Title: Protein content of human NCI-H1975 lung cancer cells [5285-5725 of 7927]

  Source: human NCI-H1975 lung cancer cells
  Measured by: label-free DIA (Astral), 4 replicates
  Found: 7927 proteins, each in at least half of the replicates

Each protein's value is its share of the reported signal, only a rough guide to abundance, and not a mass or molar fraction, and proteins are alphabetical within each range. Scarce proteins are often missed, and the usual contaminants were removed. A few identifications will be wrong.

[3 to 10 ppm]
gene name,name
ABRAXAS1,BRCA1-A complex subunit Abraxas 1
ACOX3,Peroxisomal acyl-coenzyme A oxidase 3
ACSF2,"Medium-chain acyl-CoA ligase ACSF2, mitochondrial"
ACSS1,"Acetyl-coenzyme A synthetase 2-like, mitochondrial"
ACTR5,Actin-related protein 5
AFF1,AF4/FMR2 family member 1
AGPAT3,1-acyl-sn-glycerol-3-phosphate acyltransferase gamma
AGRN,Agrin
ALAS1,"5-aminolevulinate synthase, non-specific, mitochondrial"
ALG5,Dolichyl-phosphate beta-glucosyltransferase
ALKBH1,Nucleic acid dioxygenase ALKBH1
ALKBH3,Alpha-ketoglutarate-dependent dioxygenase alkB homolog 3
ANK1,Ankyrin-1
ANKH,Mineralization regulator ANKH
ANKLE2,Ankyrin repeat and LEM domain-containing protein 2
ANKRD29,Ankyrin repeat domain-containing protein 29
ANKZF1,tRNA endonuclease ANKZF1
ANXA2P2,Putative annexin A2-like protein
AP1AR,AP-1 complex-associated regulatory protein
AP1S2,AP-1 complex subunit sigma-2
AP1S3,AP-1 complex subunit sigma-3
AP3M2,AP-3 complex subunit mu-2
AP4E1,AP-4 complex subunit epsilon-1
APPL2,DCC-interacting protein 13-beta
ARHGAP31,Rho GTPase-activating protein 31
ARHGEF11,Rho guanine nucleotide exchange factor 11
ARHGEF5,Rho guanine nucleotide exchange factor 5
ARID1B,AT-rich interactive domain-containing protein 1B
ARID4A,AT-rich interactive domain-containing protein 4A
ARMCX2,Armadillo repeat-containing X-linked protein 2
ARSA,Arylsulfatase A
ASB6,Ankyrin repeat and SOCS box protein 6
ASPSCR1,Tether containing UBX domain for GLUT4
ATG2B,Autophagy-related protein 2 homolog B
ATP6V0A2,V-type proton ATPase 116 kDa subunit a 2
ATRIP,ATR-interacting protein
ATXN3,Ataxin-3
ATXN7L3B,Ataxin-7-like protein 3B
AUH,"Methylglutaconyl-CoA hydratase, mitochondrial"
B4GALT3,"Beta-1,4-galactosyltransferase 3"
BABAM1,BRISC and BRCA1-A complex member 1
BBX,HMG box transcription factor BBX
BCAR3,Breast cancer anti-estrogen resistance protein 3
BCAS3,BCAS3 microtubule associated cell migration factor
BCL7A,B-cell CLL/lymphoma 7 protein family member A
BCOR,BCL-6 corepressor
BCORL1,BCL-6 corepressor-like protein 1
BLOC1S6,Biogenesis of lysosome-related organelles complex 1 subunit 6
BLTP2,Bridge-like lipid transfer protein family member 2
BLTP3A,Bridge-like lipid transfer protein family member 3A
BRD7,Bromodomain-containing protein 7
BRPF1,Peregrin
BTN3A3/BTN3A1/BTN3A2,Butyrophilin subfamily 3 member A3
C17orf75,Protein Njmu-R1
C1GALT1,Glycoprotein-N-acetylgalactosamine 3-beta-galactosyltransferase 1
C1GALT1C1,C1GALT1-specific chaperone 1
C1orf198,Uncharacterized protein C1orf198
C1orf226,Uncharacterized protein C1orf226
C7orf25,UPF0415 protein C7orf25
CACUL1,CDK2-associated and cullin domain-containing protein 1
CALCOCO2,Calcium-binding and coiled-coil domain-containing protein 2
CAMKK2,Calcium/calmodulin-dependent protein kinase kinase 2
CAMLG,Guided entry of tail-anchored proteins factor CAMLG
CAPS,Calcyphosin
CCN1,CCN family member 1
CCN2,CCN family member 2
CDC42EP3,Cdc42 effector protein 3
CDCA3,Cell division cycle-associated protein 3
CENPC,Centromere protein C
CENPE,Centromere-associated protein E
CENPH,Centromere protein H
CENPI,Centromere protein I
CEP290,Centrosomal protein of 290 kDa
CEPT1,Choline/ethanolaminephosphotransferase 1
CETN3,Centrin-3
CHPF2,Chondroitin sulfate glucuronyltransferase
CLCN3,H(+)/Cl(-) exchange transporter 3
CLCN5,H(+)/Cl(-) exchange transporter 5
CLDN11,Claudin-11
CLDN4,Claudin-4
CLSPN,Claspin
CLU,Clusterin
CMC4,Cx9C motif-containing protein 4
CMTR2,Cap-specific mRNA (nucleoside-2'-O-)-methyltransferase 2
CNN1,Calponin-1
CNOT11,CCR4-NOT transcription complex subunit 11
CNTNAP1,Contactin-associated protein 1
COA1,Cytochrome c oxidase assembly factor 1 homolog
COG3,Conserved oligomeric Golgi complex subunit 3
COMMD6,COMM domain-containing protein 6
COQ2,"4-hydroxybenzoate polyprenyltransferase, mitochondrial"
COQ7,"NADPH-dependent 3-demethoxyubiquinone 3-hydroxylase, mitochondrial"
CORO7,Coronin-7
COX18,"Cytochrome c oxidase assembly protein COX18, mitochondrial"
CPNE8,Copine-8
CSNK1E,Casein kinase I isoform epsilon
CTDNEP1,CTD nuclear envelope phosphatase 1
CUL7,Cullin-7
CYB5R4,Cytochrome b5 reductase 4
DAAM1,Disheveled-associated activator of morphogenesis 1
DAB2IP,Disabled homolog 2-interacting protein
DAG1,Dystroglycan 1
DCAF4,DDB1- and CUL4-associated factor 4
DENND6A,Protein DENND6A
DFFB,DNA fragmentation factor subunit beta
DGCR8,Microprocessor complex subunit DGCR8
DHX40,Probable ATP-dependent RNA helicase DHX40
DKK1,Dickkopf-related protein 1
DLG3,Disks large homolog 3
DNAAF2,Protein kintoun
DOCK5,Dedicator of cytokinesis protein 5
DOCK9,Dedicator of cytokinesis protein 9
DPH6,Diphthine--ammonia ligase
DPP7,Dipeptidyl peptidase 2
DPYD,Dihydropyrimidine dehydrogenase [NADP(+)]
DPYSL3,Dihydropyrimidinase-related protein 3
DUSP11,RNA/RNP complex-1-interacting phosphatase
DUSP9,Dual specificity protein phosphatase 9
E2F4,Transcription factor E2F4
EAF1,ELL-associated factor 1
EAPP,E2F-associated phosphoprotein
ECH1,"Delta(3,5)-Delta(2,4)-dienoyl-CoA isomerase, mitochondrial"
ECHDC3,"Enoyl-CoA hydratase domain-containing protein 3, mitochondrial"
EHHADH,Peroxisomal bifunctional enzyme
ELP5,Elongator complex protein 5
EMSY,BRCA2-interacting transcriptional repressor EMSY
ENDOG,"Endonuclease G, mitochondrial"
ENTPD6,Ectonucleoside triphosphate diphosphohydrolase 6
EP400,E1A-binding protein p400
EPHB4,Ephrin type-B receptor 4
ESRP2,Epithelial splicing regulatory protein 2
ESRRA,Steroid hormone receptor ERR1
EVI5,Ecotropic viral integration site 5 protein homolog
EVPL,Envoplakin
EXTL3,Exostosin-like 3
EYA3,Protein phosphatase EYA3
FAM120C,Constitutive coactivator of PPAR-gamma-like protein 2
FAM168A,Protein FAM168A
FAM234A,Protein FAM234A
FAM241B,Protein FAM241B
FBH1,F-box DNA helicase 1
FBXO6,F-box only protein 6
FBXO9,F-box only protein 9
FCHO2,F-BAR domain only protein 2
FCHSD1,F-BAR and double SH3 domains protein 1
FEM1B,Protein fem-1 homolog B
FITM2,Acyl-coenzyme A diphosphatase FITM2
FOXJ3,Forkhead box protein J3
FOXK2,Forkhead box protein K2
FOXRED2,FAD-dependent oxidoreductase domain-containing protein 2
FSAF1,40S small subunit processome assembly factor 1
GAMT,Guanidinoacetate N-methyltransferase
GAS2L1,GAS2-like protein 1
GATC,"Glutamyl-tRNA(Gln) amidotransferase subunit C, mitochondrial"
GATD1,Glutamine amidotransferase-like class 1 domain-containing protein 1
GCFC2,Intron Large complex component GCFC2
GCNT1,"Beta-1,3-galactosyl-O-glycosyl-glycoprotein beta-1,6-N-acetylglucosaminyltransferase"
GET1,Guided entry of tail-anchored proteins factor 1
GK2/GK/GK3,Glycerol kinase 2
GLCE,D-glucuronyl C5-epimerase
GLRX2,"Glutaredoxin-2, mitochondrial"
GMEB1,Glucocorticoid modulatory element-binding protein 1
GMFG,Glia maturation factor gamma
GMIP,GEM-interacting protein
GNA12,Guanine nucleotide-binding protein subunit alpha-12
GNAO1,Guanine nucleotide-binding protein G(o) subunit alpha
GPAM,"Glycerol-3-phosphate acyltransferase 1, mitochondrial"
GRAMD4,GRAM domain-containing protein 4
GSTCD,Glutathione S-transferase C-terminal domain-containing protein
GTF2H1,General transcription factor IIH subunit 1
GTF2H4,General transcription factor IIH subunit 4
GTSE1,G2 and S phase-expressed protein 1
GULP1,PTB domain-containing engulfment adapter protein 1
GUSB,Beta-glucuronidase
GXYLT1,Glucoside xylosyltransferase 1
HAUS3,HAUS augmin-like complex subunit 3
HAUS5,HAUS augmin-like complex subunit 5
HDAC4,Histone deacetylase 4
HDHD2,Haloacid dehalogenase-like hydrolase domain-containing protein 2
HEATR6,HEAT repeat-containing protein 6
HOMEZ,Homeobox and leucine zipper protein Homez
HPS3,BLOC-2 complex member HPS3
ICE2,Little elongation complex subunit 2
ICMT,Protein-S-isoprenylcysteine O-methyltransferase
IFT80/TRIM59,Intraflagellar transport protein 80 homolog
IFT81,Intraflagellar transport protein 81 homolog
INO80E,INO80 complex subunit E
INPP4A,Inositol polyphosphate-4-phosphatase type I A
INPP4B,Inositol polyphosphate 4-phosphatase type II
INTS2,Integrator complex subunit 2
INTS4,Integrator complex subunit 4
IRS1,Insulin receptor substrate 1
ITPR1,"Inositol 1,4,5-trisphosphate-gated calcium channel ITPR1"
JCAD,Junctional cadherin 5-associated protein
JMJD1C,Probable JmjC domain-containing histone demethylation protein 2C
KAT2A,Histone acetyltransferase KAT2A
KHDRBS3,"KH domain-containing, RNA-binding, signal transduction-associated protein 3"
KIAA1191,Putative monooxygenase p33MONOX
KIF13B,Kinesin-like protein KIF13B
KIF1B,Kinesin-like protein KIF1B
KLHL7,Kelch-like protein 7
KSR1,Kinase suppressor of Ras 1
LIN9,Protein lin-9 homolog
LLGL2,LLGL scribble cell polarity complex component 2
LMO7,LIM domain only protein 7
LONP2,"Lon protease homolog 2, peroxisomal"
LPIN3,Phosphatidate phosphatase LPIN3
LRRC41,Leucine-rich repeat-containing protein 41
LZTS2,Leucine zipper putative tumor suppressor 2
MADD,MAP kinase-activating death domain protein
MAN1A2,"Mannosyl-oligosaccharide 1,2-alpha-mannosidase IB"
MANBAL,Protein MANBAL
MAPT,Microtubule-associated protein tau
MBP,Myelin basic protein
MCM8,DNA helicase MCM8
MED20,Mediator of RNA polymerase II transcription subunit 20
MED25,Mediator of RNA polymerase II transcription subunit 25
MED27,Mediator of RNA polymerase II transcription subunit 27
MED30,Mediator of RNA polymerase II transcription subunit 30
METTL15,12S rRNA N(4)-cytidine methyltransferase METTL15
MEX3D,RNA-binding protein MEX3D
Mgu,Uroporphyrinogen-III synthase
MICB,MHC class I polypeptide-related sequence B
MIEF1,Mitochondrial dynamics protein MIEF1
MIER1,Mesoderm induction early response protein 1
MIS12,Protein MIS12 homolog
MMACHC,Cyanocobalamin reductase / alkylcobalamin dealkylase
MNT,Max-binding protein MNT
MOCOS,Molybdenum cofactor sulfurase
MOCS3,Adenylyltransferase and sulfurtransferase MOCS3
MRAS,Ras-related protein M-Ras
MRM2,"rRNA methyltransferase 2, mitochondrial"
MSH3,DNA mismatch repair protein Msh3
MTA3,Metastasis-associated protein MTA3
MTFR1L,Mitochondrial fission regulator 1-like
MTG2,Mitochondrial ribosome-associated GTPase 2
MTMR14,"Phosphatidylinositol-3,5-bisphosphate 3-phosphatase MTMR14"
MTO1,"5-taurinomethyluridine-[tRNA] synthase subunit MTO1, mitochondrial"
MVB12A,Multivesicular body subunit 12A
NAA40,N-alpha-acetyltransferase 40
NCK2,Cytoplasmic protein NCK2
NCOA3,Nuclear receptor coactivator 3
NDUFAB1,"Acyl carrier protein, mitochondrial"
NDUFAF5,"Arginine-hydroxylase NDUFAF5, mitochondrial"
NECAP2,Adaptin ear-binding coat-associated protein 2
NFXL1,NF-X1-type zinc finger protein NFXL1
NFYA,Nuclear transcription factor Y subunit alpha
NOCT,Nocturnin
NOL3,Nucleolar protein 3
NR2F6,Nuclear receptor subfamily 2 group F member 6
NRBF2,Nuclear receptor-binding factor 2
NRGN,Neurogranin
NTHL1,Endonuclease III-like protein 1
NUDT12,NAD-capped RNA hydrolase NUDT12
OBI1,ORC ubiquitin ligase 1
OSBPL10,Oxysterol-binding protein-related protein 10
OSBPL2,Oxysterol-binding protein-related protein 2
OTUD5,OTU domain-containing protein 5
PAAT,ATPase PAAT
PARP9,Protein mono-ADP-ribosyltransferase PARP9
PAXIP1,PAX-interacting protein 1
PCBP4,Poly(rC)-binding protein 4
PCIF1,mRNA (2'-O-methyladenosine-N(6)-)-methyltransferase
PDCD7,Programmed cell death protein 7
PDCL,Phosducin-like protein
PDK2,"[Pyruvate dehydrogenase (acetyl-transferring)] kinase isozyme 2, mitochondrial"
PDRG1,p53 and DNA damage-regulated protein 1
PDZD11,PDZ domain-containing protein 11
PHF10,PHD finger protein 10
PHF2,Lysine-specific demethylase PHF2
PHRF1,PHD and RING finger domain-containing protein 1
PI4KA,Phosphatidylinositol 4-kinase alpha
PIK3CA,"Phosphatidylinositol 4,5-bisphosphate 3-kinase catalytic subunit alpha isoform"
PIP4K2B,Phosphatidylinositol 5-phosphate 4-kinase type-2 beta
PIP4P1,"Type 1 phosphatidylinositol 4,5-bisphosphate 4-phosphatase"
PKN1,Serine/threonine-protein kinase N1
PLA2G15,Lysosomal phospholipase A and acyltransferase
PLCD3,"1-phosphatidylinositol 4,5-bisphosphate phosphodiesterase delta-3"
PLEKHG4,Puratrophin-1
PLEKHO2,Pleckstrin homology domain-containing family O member 2
PMM1,Phosphomannomutase 1
POM121/POM121C,Nuclear envelope pore membrane protein POM 121
POT1,Protection of telomeres protein 1
PPIL3,Peptidyl-prolyl cis-trans isomerase-like 3
PPP1R12C,Protein phosphatase 1 regulatory subunit 12C
PPP1R3D,Protein phosphatase 1 regulatory subunit 3D
PPP2R2D,Serine/threonine-protein phosphatase 2A 55 kDa regulatory subunit B delta isoform
PRUNE1,Exopolyphosphatase PRUNE1
PRXL2C,Peroxiredoxin-like 2C
PTDSS2,Phosphatidylserine synthase 2
PTPMT1,Phosphatidylglycerophosphatase and protein-tyrosine phosphatase 1
PTPN9,Tyrosine-protein phosphatase non-receptor type 9
PTPRK,Receptor-type tyrosine-protein phosphatase kappa
PWWP2A,PWWP domain-containing protein 2A
QSOX1,Sulfhydryl oxidase 1
R3HDM1,R3H domain-containing protein 1
RAB2B,Ras-related protein Rab-2B
RAB30,Ras-related protein Rab-30
RABL2A/RABL2B,Rab-like protein 2A
RAD51AP1,RAD51-associated protein 1
RAI1,Retinoic acid-induced protein 1
RALGPS2,Ras-specific guanine nucleotide-releasing factor RalGPS2
RAP1GAP2,Rap1 GTPase-activating protein 2
RAPH1,Ras-associated and pleckstrin homology domains-containing protein 1
RBL1,Retinoblastoma-like protein 1
RBM15B,Putative RNA-binding protein 15B
RBM45,RNA-binding protein 45
RBPMS,RNA-binding protein with multiple splicing
RILP,Rab-interacting lysosomal protein
RIPK2,Receptor-interacting serine/threonine-protein kinase 2
RMI2,RecQ-mediated genome instability protein 2
RNASEH1,Ribonuclease H1
RNF138,E3 ubiquitin-protein ligase RNF138
RNF220,E3 ubiquitin-protein ligase RNF220
RNGTT,mRNA-capping enzyme
RPAP2,Putative RNA polymerase II subunit B1 CTD phosphatase RPAP2
RRAD,GTP-binding protein RAD
RSBN1,Lysine-specific demethylase 9
RSRC2,Arginine/serine-rich coiled-coil protein 2
RUNX2,Runt-related transcription factor 2
RXRB,Retinoic acid receptor RXR-beta
SARM1,NAD(+) hydrolase SARM1
SBF1,Myotubularin-related protein 5
SDHAF2,"Succinate dehydrogenase assembly factor 2, mitochondrial"
SEC11C,Signal peptidase complex catalytic subunit SEC11C
SELENOS,Selenoprotein S
SERPINB5,Serpin B5
SETDB1,Histone-lysine N-methyltransferase SETDB1
SGMS1,Phosphatidylcholine:ceramide cholinephosphotransferase 1
SGSH,N-sulphoglucosamine sulphohydrolase
SH3D19,SH3 domain-containing protein 19
SHROOM3,Protein Shroom3
SIAE,Sialate O-acetylesterase
SIGLEC16,Sialic acid-binding Ig-like lectin 16
SKA3,Spindle and kinetochore-associated protein 3
SLC25A28,Mitoferrin-2
SLC25A33,Solute carrier family 25 member 33
SLC30A5,Proton-coupled zinc antiporter SLC30A5
SLC38A1,Sodium-coupled neutral amino acid symporter 1
SLC4A10,Sodium-driven chloride bicarbonate exchanger
SLC52A2,"Solute carrier family 52, riboflavin transporter, member 2"
SMIM13,Small integral membrane protein 13
SMPD1,Sphingomyelin phosphodiesterase
SMYD3,Histone-lysine N-methyltransferase SMYD3
SNX30,Sorting nexin-30
SNX4,Sorting nexin-4
SOS1,Son of sevenless homolog 1
SOX9,Transcription factor SOX-9
SPEN,Msx2-interacting protein
SPG7,Mitochondrial inner membrane m-AAA protease component paraplegin
SQOR,"Sulfide:quinone oxidoreductase, mitochondrial"
STARD13,StAR-related lipid transfer protein 13
STARD3NL,STARD3 N-terminal-like protein
STEAP1,STEAP1 protein
STK25,Serine/threonine-protein kinase 25
STK38L,Serine/threonine-protein kinase 38-like
STON2,Stonin-2
STXBP5,Syntaxin-binding protein 5
SURF1,Surfeit locus protein 1
SYDE1,Rho GTPase-activating protein SYDE1
TAF12,Transcription initiation factor TFIID subunit 12
TAF2,Transcription initiation factor TFIID subunit 2
TAF9B,Transcription initiation factor TFIID subunit 9B
TANC2,Protein TANC2
TEAD1,Transcriptional enhancer factor TEF-1
TFAP2D,Transcription factor AP-2-delta
TFB1M,"Dimethyladenosine transferase 1, mitochondrial"
TGFB1,Transforming growth factor beta-1 proprotein
TGFB1I1,Transforming growth factor beta-1-induced transcript 1 protein
THADA,tRNA (32-2'-O)-methyltransferase regulator THADA
THAP11,THAP domain-containing protein 11
TIMM23,Mitochondrial import inner membrane translocase subunit Tim23
TLCD4,TLC domain-containing protein 4
TLK1,Serine/threonine-protein kinase tousled-like 1
TMEM164,Transmembrane protein 164
TMEM167B,Protein kish-B
TMEM259,Membralin
TMPPE,Transmembrane protein with metallophosphoesterase domain
TMSB4X,Thymosin beta-4
TMUB2,Transmembrane and ubiquitin-like domain-containing protein 2
TNFRSF10B,Tumor necrosis factor receptor superfamily member 10B
TNIP1,TNFAIP3-interacting protein 1
TOM1L1,TOM1-like protein 1
TRAM1,Translocating chain-associated membrane protein 1
TRAPPC2/TRAPPC2B,Trafficking protein particle complex subunit 2
TRIM11,E3 ubiquitin-protein ligase TRIM11
TRIM14,Tripartite motif-containing protein 14
TRIM41,E3 ubiquitin-protein ligase TRIM41
TRIOBP,TRIO and F-actin-binding protein
TRIP11,Thyroid receptor-interacting protein 11
TRMT10A,tRNA methyltransferase 10 homolog A
TRPT1,tRNA 2'-phosphotransferase 1
TSC1,Hamartin
TSC2,Tuberin
TSEN15,tRNA-splicing endonuclease subunit Sen15
TSPAN9,Tetraspanin-9
TTL,Tubulin--tyrosine ligase
TWSG1,Twisted gastrulation protein homolog 1
TXNL4B,Thioredoxin-like protein 4B
TYW3,tRNA wybutosine-synthesizing protein 3 homolog
UBE2B,Ubiquitin-conjugating enzyme E2 B
UBFD1,Ubiquitin domain-containing protein UBFD1
UBL7,Ubiquitin-like protein 7
UNC119B,Protein unc-119 homolog B
UNK,RING finger protein unkempt homolog
USF2,Upstream stimulatory factor 2
USP13,Ubiquitin carboxyl-terminal hydrolase 13
VAMP2,Vesicle-associated membrane protein 2
VPS35L,VPS35 endosomal protein-sorting factor-like
VPS39,Vam6/Vps39-like protein
VWA5A,von Willebrand factor A domain-containing protein 5A
WBP4,WW domain-binding protein 4
WDR4,tRNA (guanine-N(7)-)-methyltransferase non-catalytic subunit WDR4
WDR48,WD repeat-containing protein 48
WDR62,WD repeat-containing protein 62
WDR76,WD repeat-containing protein 76
WDR83,WD repeat domain-containing protein 83
WWOX,WW domain-containing oxidoreductase
XPR1,Solute carrier family 53 member 1
ZBTB33,Transcriptional regulator Kaiso
ZC2HC1A,Zinc finger C2HC domain-containing protein 1A
ZCCHC3,Zinc finger CCHC domain-containing protein 3
ZCCHC9,Zinc finger CCHC domain-containing protein 9
ZDHHC13,Palmitoyltransferase ZDHHC13
ZDHHC20,Palmitoyltransferase ZDHHC20
ZFAND1,AN1-type zinc finger protein 1
ZFYVE21,Zinc finger FYVE domain-containing protein 21
ZFYVE26,Zinc finger FYVE domain-containing protein 26
ZMYM2,Zinc finger MYM-type protein 2
ZNF22,Zinc finger protein 22
ZNF24,Zinc finger protein 24
ZNF318,Zinc finger protein 318
ZNF346,Zinc finger protein 346
ZNF384,Zinc finger protein 384
ZNF428,Zinc finger protein 428
ZNF512B,Zinc finger protein 512B
ZNF93,Zinc finger protein 93
ZNG1A/ZNG1B,Zinc-regulated GTPase metalloprotein activator 1A
ZSCAN18,Zinc finger and SCAN domain-containing protein 18
ZSWIM8,Zinc finger SWIM domain-containing protein 8
ZWILCH,Protein zwilch homolog